Title: SCO5657 (Aldehyde dehydrogenase) in Streptomyces coelicolor

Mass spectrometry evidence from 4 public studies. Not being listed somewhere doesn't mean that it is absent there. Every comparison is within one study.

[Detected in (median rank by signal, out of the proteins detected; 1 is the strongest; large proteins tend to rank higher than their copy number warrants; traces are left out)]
  cultured cells; rank 410 of 1900 (4 studies, 150 to 750)

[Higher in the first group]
  65 h vs 33 h after inoculation (after vs before phosphate depletion) [mycelium of Streptomyces coelicolor M1152 from batch fermentations]: 1.5x (n=3)
  M1152 vs M145 at 33 h after inoculation [mycelium of Streptomyces coelicolor M1152 from batch fermentations vs mycelium of Streptomyces coelicolor M145 from batch fermentations]: 1.9x (n=3)
  strain 9H1A vs wild type [Streptomyces coelicolor colonies grown on SFM agar]: 1.8x (n=3)